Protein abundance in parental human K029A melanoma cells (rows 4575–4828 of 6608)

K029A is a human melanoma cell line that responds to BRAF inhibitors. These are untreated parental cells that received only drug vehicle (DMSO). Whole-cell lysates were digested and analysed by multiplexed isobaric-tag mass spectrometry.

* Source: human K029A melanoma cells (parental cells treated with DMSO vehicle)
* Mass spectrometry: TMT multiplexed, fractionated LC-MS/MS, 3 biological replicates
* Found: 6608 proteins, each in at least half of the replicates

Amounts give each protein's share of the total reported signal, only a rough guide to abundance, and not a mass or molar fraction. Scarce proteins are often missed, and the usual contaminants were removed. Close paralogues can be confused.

Inositol polyphosphate multikinase (IPMK): 50 ppm; Glutathione S-transferase theta-2B (GSTT2B): 50 ppm; Cyclin-dependent kinases regulatory subunit 2 (CKS2): 50 ppm; cDNA FLJ38504 fis, clone HCHON2000156, highly similar to Mortality factor 4-like protein 1 (MORF4L1): 50 ppm; Glycerol-3-phosphate phosphatase (PGP): 49 ppm; Histone acetyltransferase KAT2A (KAT2A): 49 ppm; Carboxyl-terminal PDZ ligand of neuronal nitric oxide synthase protein (NOS1AP): 49 ppm; N(6)-adenosine-methyltransferase non-catalytic subunit METTL14 (METTL14): 49 ppm; Origin recognition complex subunit 4 (ORC4): 49 ppm; Rho guanine nucleotide exchange factor 12 (ARHGEF12): 49 ppm; Myocyte-specific enhancer factor 2D (MEF2D): 49 ppm; Cell division cycle-associated protein 2 (CDCA2): 49 ppm; Probable ATP-dependent RNA helicase DHX40 (DHX40): 49 ppm; RNA binding protein fox-1 homolog 2 (RBFOX2): 49 ppm; Craniofacial development protein 1 (CFDP1): 49 ppm; Mitochondrial import receptor subunit TOM40B (TOMM40L): 49 ppm; Ribosome biogenesis protein NSA2 homolog (NSA2): 49 ppm; Dysbindin (DTNBP1): 49 ppm; Histone-lysine N-methyltransferase SETD1A (SETD1A): 49 ppm; Signal-induced proliferation-associated 1-like protein 2 (SIPA1L2): 49 ppm; Signal peptidase complex subunit 3 (SPCS3): 49 ppm; Tetratricopeptide repeat protein 17 (TTC17): 49 ppm; Myosin light chain kinase, smooth muscle (MYLK): 49 ppm; Tetratricopeptide repeat protein 33 (TTC33): 49 ppm; NGFI-A-binding protein 2 (NAB2): 49 ppm; Serine/threonine-protein phosphatase 6 regulatory subunit 1 (PPP6R1): 49 ppm.
Alpha-N-acetylgalactosaminidase (NAGA): 49 ppm; DnaJ homolog subfamily C member 1 (DNAJC1): 49 ppm; Eukaryotic peptide chain release factor GTP-binding subunit ERF3B (GSPT2): 49 ppm; Geranylgeranyl pyrophosphate synthase (GGPS1): 49 ppm; Rhotekin (RTKN): 49 ppm; Autophagy-related protein 13 (ATG13): 49 ppm; Hsp90 co-chaperone Cdc37-like 1 (CDC37L1): 49 ppm; G patch domain-containing protein 1 (GPATCH1): 49 ppm; Pre-mRNA-processing factor 39 (PRPF39): 49 ppm; Isochorismatase domain-containing protein 1 (ISOC1): 49 ppm; HLA class I histocompatibility antigen, alpha chain E (HLA-E): 49 ppm; Zinc fingers and homeoboxes protein 3 (ZHX3): 49 ppm; Calcium/calmodulin-dependent protein kinase type II subunit gamma (CAMK2G): 49 ppm; Zinc finger protein 462 (ZNF462): 49 ppm; tRNA (cytidine(32)/guanosine(34)-2'-O)-methyltransferase (FTSJ1): 49 ppm; Small ribosomal subunit protein mS35 (MRPS35): 49 ppm; Serine/threonine-protein phosphatase PP1-beta catalytic subunit (PPP1CB): 49 ppm; Peroxisomal membrane protein PEX16 (PEX16): 49 ppm; ATPase family gene 2 protein homolog B (AFG2B): 48 ppm; E3 ubiquitin-protein ligase NEDD4 (NEDD4): 48 ppm; Endoplasmic reticulum lectin 1 (ERLEC1): 48 ppm; Fascin (FSCN1): 48 ppm; Transcription factor SOX-13 (SOX13): 48 ppm; BAR/IMD domain-containing adapter protein 2-like 2 (BAIAP2L2): 48 ppm; rRNA methyltransferase 3, mitochondrial (MRM3): 48 ppm; Myelin expression factor 2 (MYEF2): 48 ppm.
Calcium-regulated heat-stable protein 1 (CARHSP1): 48 ppm; Ubiquitin carboxyl-terminal hydrolase 22 (USP22): 48 ppm; Myb/SANT-like DNA-binding domain-containing protein 3 (MSANTD3): 48 ppm; Phosphatidylserine synthase 2 (PTDSS2): 48 ppm; Serine protease HTRA2, mitochondrial (HTRA2): 48 ppm; Ubiquitin-like protein ATG12 (ATG12): 48 ppm; Raftlin (RFTN1): 48 ppm; Activating molecule in BECN1-regulated autophagy protein 1 (AMBRA1): 48 ppm; Ubiquitin-conjugating enzyme E2 C (UBE2C): 48 ppm; Mediator of RNA polymerase II transcription subunit 27 (MED27): 48 ppm; Guanine nucleotide-binding protein G(I)/G(S)/G(O) subunit gamma-5 (GNG5): 48 ppm; ORM1-like protein 2 (ORMDL2): 48 ppm; Polypeptide N-acetylgalactosaminyltransferase 11 (GALNT11): 48 ppm; Signal-induced proliferation-associated 1-like protein 3 (SIPA1L3): 48 ppm; Protein angel homolog 2 (ANGEL2): 48 ppm; Ubiquitin-conjugating enzyme E2 E2 (UBE2E2): 48 ppm; Protein SSXT (SS18): 48 ppm; Snurportin-1 (SNUPN): 48 ppm; Serpin B8 (SERPINB8): 48 ppm; Ras-related protein Rap-2c (RAP2C): 48 ppm; Deoxycytidylate deaminase (DCTD): 48 ppm; Laminin subunit alpha-5 (LAMA5): 48 ppm; CCAAT/enhancer-binding protein beta (CEBPB): 48 ppm; tRNA endonuclease ANKZF1 (ANKZF1): 48 ppm; Large ribosomal subunit protein mL44 (MRPL44): 48 ppm; Zinc finger protein 280D (ZNF280D): 48 ppm.
Myb-related protein B (MYBL2): 47 ppm; Charged multivesicular body protein 1a (CHMP1A): 47 ppm; Pre-mRNA-splicing factor SYF2 (SYF2): 47 ppm; Protein THEM6 (THEM6): 47 ppm; Protein BANP (BANP): 47 ppm; Mediator of RNA polymerase II transcription subunit 10 (MED10): 47 ppm; Ras-related protein Ral-B (RALB): 47 ppm; Ubiquitin-associated protein 1 (UBAP1): 47 ppm; 5'-3' exonuclease PLD3 (PLD3): 47 ppm; Core-binding factor subunit beta (CBFB): 47 ppm; High affinity cAMP-specific and IBMX-insensitive 3',5'-cyclic phosphodiesterase 8A (PDE8A): 47 ppm; Nucleolar protein 12 (NOL12): 47 ppm; Pigment epithelium-derived factor (SERPINF1): 47 ppm; Formin-like protein 3 (FMNL3): 47 ppm; Zinc finger protein basonuclin-2 (BNC2): 47 ppm; 2-amino-3-ketobutyrate coenzyme A ligase, mitochondrial (GCAT): 47 ppm; Protein phosphatase 1 regulatory subunit 12C (PPP1R12C): 47 ppm; U6 snRNA-associated Sm-like protein LSm6 (LSM6): 47 ppm; Centromere protein C (CENPC): 47 ppm; Microtubule-associated protein 9 (MAP9): 47 ppm; Rhomboid domain-containing protein 2 (RHBDD2): 47 ppm; Complement C4-A (C4A): 47 ppm; Transmembrane protein 209 (TMEM209): 47 ppm; Protein farnesyltransferase/geranylgeranyltransferase type-1 subunit alpha (FNTA): 47 ppm; Vesicle-associated membrane protein 4 (VAMP4): 47 ppm; Neprilysin (MME): 47 ppm.
Tubulin monoglutamylase TTLL4 (TTLL4): 47 ppm; Lysosomal acid phosphatase (ACP2): 47 ppm; tRNA N6-adenosine threonylcarbamoyltransferase, mitochondrial (OSGEPL1): 47 ppm; General transcription factor 3C polypeptide 5 (GTF3C5): 47 ppm; Transmembrane protein 41A (TMEM41A): 47 ppm; Geminin (GMNN): 47 ppm; Vacuolar fusion protein CCZ1 homolog (CCZ1): 47 ppm; CD99 antigen (CD99): 47 ppm; Neurogenic locus notch homolog protein 2 (NOTCH2): 46 ppm; Coiled-coil domain-containing protein 25 (CCDC25): 46 ppm; Cytochrome b-c1 complex subunit 7 (UQCRB): 46 ppm; Bis(5'-nucleosyl)-tetraphosphatase [asymmetrical] (NUDT2): 46 ppm; 5-taurinomethyluridine-[tRNA] synthase subunit GTPB3, mitochondrial (GTPBP3): 46 ppm; Cytosolic Fe-S cluster assembly factor NUBP1 (NUBP1): 46 ppm; Protein pelota homolog (PELO): 46 ppm; Homer protein homolog 3 (HOMER3): 46 ppm; GTPase KRas (KRAS): 46 ppm; Large ribosomal subunit protein bL12m (MRPL12): 46 ppm; Sin3 histone deacetylase corepressor complex component SDS3 (SUDS3): 46 ppm; Receptor expression-enhancing protein 3 (REEP3): 46 ppm; Mitochondrial nucleoid-associated protein 1 (MTNAP1): 46 ppm; Cell cycle checkpoint protein RAD17 (RAD17): 46 ppm; DGAT1/2-independent enzyme synthesizing storage lipids (TMEM68): 46 ppm; Cytochrome c oxidase subunit 2 (MT-CO2): 46 ppm; Dystrobrevin beta (DTNB): 46 ppm; UPF0729 protein C18orf32 (C18orf32): 46 ppm.
Protein MAK16 homolog (MAK16): 46 ppm; snRNA-activating protein complex subunit 4 (SNAPC4): 46 ppm; Transforming growth factor-beta receptor-associated protein 1 (TGFBRAP1): 46 ppm; tRNA pseudouridine(38/39) synthase (PUS3): 46 ppm; Large ribosomal subunit protein mL65 (MRPS30): 46 ppm; Cerebral cavernous malformations 2 protein (CCM2): 46 ppm; MAP3K12-binding inhibitory protein 1 (MBIP): 46 ppm; Centriole and centriolar satellite protein OFD1 (OFD1): 46 ppm; Chromatin-remodeling ATPase INO80 (INO80): 46 ppm; Coiled-coil domain-containing protein 14 (CCDC14): 46 ppm; Caspase activity and apoptosis inhibitor 1 (CAAP1): 46 ppm; Small glutamine-rich tetratricopeptide repeat-containing protein beta (SGTB): 46 ppm; Golgi reassembly-stacking protein 2 (GORASP2): 46 ppm; DNA helicase B (HELB): 46 ppm; Transmembrane emp24 domain-containing protein 10 (TMED10): 46 ppm; Attractin (ATRN): 46 ppm; Arrestin domain-containing protein 1 (ARRDC1): 46 ppm; UAP56-interacting factor (FYTTD1): 46 ppm; Sorting nexin-7 (SNX7): 46 ppm; Membrane-associated guanylate kinase, WW and PDZ domain-containing protein 1 (MAGI1): 46 ppm; ATP-binding cassette sub-family B member 6 (ABCB6): 46 ppm; Polycystin-2 (PKD2): 46 ppm; Serine/threonine-protein kinase 4 (STK4): 45 ppm; Zinc finger protein 428 (ZNF428): 45 ppm; Small ribosomal subunit protein uS11m (MRPS11): 45 ppm; Uncharacterized protein C1orf198 (C1orf198): 45 ppm.
Serine/threonine-protein kinase 38 (STK38): 45 ppm; AN1-type zinc finger protein 6 (ZFAND6): 45 ppm; SH3 domain-binding protein 5-like (SH3BP5L): 45 ppm; Krev interaction trapped protein 1 (KRIT1): 45 ppm; Transmembrane and ubiquitin-like domain-containing protein 2 (TMUB2): 45 ppm; Protein unc-119 homolog B (UNC119B): 45 ppm; Probable E3 ubiquitin-protein ligase IRF2BPL (IRF2BPL): 45 ppm; Retinoblastoma-like protein 1 (RBL1): 45 ppm; Coiled-coil domain-containing protein 97 (CCDC97): 45 ppm; Casein kinase I isoform gamma-3 (CSNK1G3): 45 ppm; Histone deacetylase 3 (HDAC3): 45 ppm; Centrosomal protein of 78 kDa (CEP78): 45 ppm; G2 and S phase-expressed protein 1 (GTSE1): 45 ppm; Ligand-dependent corepressor (LCOR): 45 ppm; Coiled-coil domain-containing protein 77 (CCDC77): 45 ppm; Calcium/calmodulin-dependent protein kinase type II subunit delta (CAMK2D): 45 ppm; Deaminated glutathione amidase (NIT1): 45 ppm; Syntaxin-6 (STX6): 45 ppm; Inositol-3-phosphate synthase 1 (ISYNA1): 45 ppm; N-acetyltaurine hydrolase (PTER): 45 ppm; Cytoplasmic tRNA 2-thiolation protein 2 (CTU2): 45 ppm; Biogenesis of lysosome-related organelles complex 1 subunit 2 (BLOC1S2): 45 ppm; Long-chain fatty acid transport protein 1 (SLC27A1): 45 ppm; Partner of Y14 and mago (PYM1): 45 ppm; TELO2-interacting protein 2 (TTI2): 45 ppm; Tissue alpha-L-fucosidase (FUCA1): 45 ppm.
G2/mitotic-specific cyclin-B1 (CCNB1): 45 ppm; ELL-associated factor 1 (EAF1): 45 ppm; Choline/ethanolamine transporter FLVCR1 (FLVCR1): 44 ppm; N-myc-interactor (NMI): 44 ppm; Zinc finger protein 91 (ZNF91): 44 ppm; Plexin-D1 (PLXND1): 44 ppm; DNA replication complex GINS protein PSF3 (GINS3): 44 ppm; Tetratricopeptide repeat protein 19, mitochondrial (TTC19): 44 ppm; Transmembrane emp24 domain-containing protein 5 (TMED5): 44 ppm; Vacuolar ATPase assembly protein VMA12 (VMA12): 44 ppm; Tetratricopeptide repeat protein 21B (TTC21B): 44 ppm; BMP-2-inducible protein kinase (BMP2K): 44 ppm; OTU domain-containing protein 5 (OTUD5): 44 ppm; Leucine-rich repeat protein SHOC-2 (SHOC2): 44 ppm; Protein lin-7 homolog C (LIN7C): 44 ppm; Protein FAM107B (FAM107B): 44 ppm; Glutaminyl-peptide cyclotransferase-like protein (QPCTL): 44 ppm; Large ribosomal subunit protein mL50 (MRPL50): 44 ppm; Tyrosine-protein kinase Fer (FER): 44 ppm; Serine/threonine-protein kinase 26 (STK26): 44 ppm; Discoidin, CUB and LCCL domain-containing protein 2 (DCBLD2): 44 ppm; Phospholipid-transporting ATPase IG (ATP11C): 44 ppm; Caspase recruitment domain-containing protein 19 (CARD19): 44 ppm; E3 ubiquitin-protein ligase SMURF2 (SMURF2): 44 ppm; RNA-binding motif, single-stranded-interacting protein 3 (RBMS3): 44 ppm; High mobility group protein 20A (HMG20A): 44 ppm.
Serine/threonine-protein phosphatase PP1-gamma catalytic subunit (PPP1CC): 44 ppm; Lysosome membrane protein 2 (SCARB2): 44 ppm; Plastin-1 (PLS1): 44 ppm; Small nuclear ribonucleoprotein Sm D3 (SNRPD3): 44 ppm; Fidgetin-like protein 1 (FIGNL1): 44 ppm; N-terminal Xaa-Pro-Lys N-methyltransferase 1 (NTMT1): 44 ppm; Lysosomal alpha-glucosidase (GAA): 44 ppm; Rab proteins geranylgeranyltransferase component A 2 (CHML): 44 ppm; Centrosomal protein of 85 kDa (CEP85): 44 ppm; Complement decay-accelerating factor (CD55): 44 ppm; Ubiquitin-associated domain-containing protein 2 (UBAC2): 44 ppm; RNASEK-C17orf49 readthrough (RNASEK-C17orf49): 44 ppm; Splicing factor 3B subunit 6 (SF3B6): 44 ppm; Tetratricopeptide repeat protein 5 (TTC5): 44 ppm; N-acetylglucosamine-1-phosphodiester alpha-N-acetylglucosaminidase (NAGPA): 44 ppm; Beta-arrestin-1 (ARRB1): 44 ppm; GRB10-interacting GYF protein 1 (GIGYF1): 44 ppm; Homeobox protein PKNOX1 (PKNOX1): 44 ppm; Alpha-1,6-mannosyl-glycoprotein 2-beta-N-acetylglucosaminyltransferase (MGAT2): 44 ppm; Anaphase-promoting complex subunit 4 (ANAPC4): 44 ppm; Acyl-CoA dehydrogenase family member 10 (ACAD10): 44 ppm; ERI1 exoribonuclease 3 (ERI3): 44 ppm; Sideroflexin-4 (SFXN4): 44 ppm; Protein ARK2N (ARK2N): 43 ppm; Ribosomal oxygenase 1 (RIOX1): 43 ppm; CD320 antigen (CD320): 43 ppm.
Zinc finger protein 24 (ZNF24): 43 ppm; ADP-ribosylation factor-related protein 1 (ARFRP1): 43 ppm; Microtubule cross-linking factor 1 (MTCL1): 43 ppm; Testis-expressed protein 30 (TEX30): 43 ppm; Palmitoyltransferase ZDHHC20 (ZDHHC20): 43 ppm; Exonuclease 3'-5' domain-containing protein 2 (EXD2): 43 ppm; COX assembly mitochondrial protein 2 homolog (CMC2): 43 ppm; DNA-directed RNA polymerases I and III subunit RPAC2 (POLR1D): 43 ppm; Protein phosphatase Slingshot homolog 3 (SSH3): 43 ppm; Protein C10 (C12orf57): 43 ppm; Kinesin-like protein KIF18B (KIF18B): 43 ppm; Thioredoxin-like protein 4B (TXNL4B): 43 ppm; Exocyst complex component (EXOC6B): 43 ppm; Activating signal cointegrator 1 complex subunit 2 (ASCC2): 43 ppm; E3 ubiquitin-protein ligase NRDP1 (RNF41): 43 ppm; Roquin-1 (RC3H1): 43 ppm; KICSTOR complex protein ITFG2 (ITFG2): 43 ppm; Signal peptide peptidase-like 2A (SPPL2A): 43 ppm; Cytotoxic granule associated RNA binding protein TIA1 (TIA1): 43 ppm; Small VCP/p97-interacting protein (SVIP): 43 ppm.